**Microtubule-associated protein RP/EB family member 1 (mapre1a), Danio rerio**

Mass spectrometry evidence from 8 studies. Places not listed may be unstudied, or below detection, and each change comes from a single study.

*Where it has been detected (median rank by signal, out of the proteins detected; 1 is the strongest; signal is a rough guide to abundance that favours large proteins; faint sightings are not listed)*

* embryo  rank 420 of 3800 (1 study)
* endothelial cells  rank 740 of 2000 (1 study)
* larva  rank 610 of 1300 (1 study)
* larval trunk  rank 1500 of 5700 (1 study)
* testis  rank 660 of 1100 (1 study)
* sperm  rank 1900 of 4700 (1 study)
* atrium  rank 2600 of 5300 (1 study)
* PAC2 cells  rank 3600 of 6400 (1 study)
* ventricle  rank 3200 of 5000 (1 study)